## Serum metabolites of male Swiss Webster mice colonized with a six-member defined gut community

Germ-free adult male Swiss Webster mice were colonized with six human gut bacteria (Clostridium sporogenes, Bacteroides thetaiotaomicron, Collinsella aerofaciens, Eubacterium rectale, Parabacteroides distasonis and Edwardsiella tarda) and kept for four weeks on standard chow before serum was collected. C. sporogenes reduces dietary tryptophan to indole-3-propionic acid, which is absorbed into the blood. Metabolites were identified by matching retention time and mass to a library of authentic standards.

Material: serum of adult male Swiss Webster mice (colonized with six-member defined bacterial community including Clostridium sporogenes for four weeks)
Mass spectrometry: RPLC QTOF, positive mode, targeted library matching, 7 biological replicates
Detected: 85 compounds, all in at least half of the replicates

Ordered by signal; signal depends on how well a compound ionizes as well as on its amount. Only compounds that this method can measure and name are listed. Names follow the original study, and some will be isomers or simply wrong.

Valine
Phenylalanine
Allo-isoleucine or Isoleucine
Tryptophan
Methionine
Tyrosine
Azelaic acid
Choline
Pyroglutamic acid
Carnitine
Betaine
Proline
Indolepropionic acid
Suberic acid
Nicotinamide
Adenosine
Creatine
Serotonin
Homovanillic acid
2,6-Dimethoxybenzoic acid
Adipic acid
CAR 3:0
Glutamine
Deoxycarnitine
Sphinganine
Lysine
Glycerophosphocholine
4-Methylcatechol
Hippuric acid
1,6-Anhydroglucose
Sebacic acid
Trigonelline
Phenylacetylglycine
Uridine
Pyrogallol
Hydroquinone
Palmitic acid
Pantothenic acid
Thymine
Pyridoxamine
N-Butyrylglycine
Heptadecanoic acid
Hexose phosphate
Hexanoylglycine
Taurine
3-Hydroxyglutaric acid
Citrulline
Alanine or Beta-Alanine or Sarcosine
Vanillic acid
Hypoxanthine
Inosine
Phenylacetic acid
MG 14:0
N-Acetylleucine
5-Hydroxymethyl-2-furancarboxylic acid
Citric acid
N-Acetylphenylalanine
Elaidic acid or Oleic acid or Petroselinic acid
Creatinine
Allantoin
3-Methylhistamine
Dihydrouracil
Isovalerylglycine
N-Acetylglutamine
Stearic acid
Glutamic acid or N-Methyl-aspartic acid
Ornithine
2,6-Diaminoheptanedioic acid
Methyl indole-3-acetate
Indolelactic acid
N-(Indol-3-ylacetyl)alanine
Indoleacrylic acid
Methyladipic acid or Pimelic acid
Cinnamoylglycine
Homocitrulline
N-Acetyltyrosine
Kynurenic acid
Lumichrome
Corticosterone or Reichstein's substance S
5-Hydroxytryptophan
Indoleacetic acid
5'-Methylthioadenosine
S-Adenosylhomocysteine
4-Pyridoxic acid
2-Aminoadipic acid

Next to the abundant amino acids, indolepropionic acid ranks among the leading metabolites, and hippuric acid and indoleacrylic acid are also present at lower levels; these microbial aromatic amino acid products reach the circulation from the gut.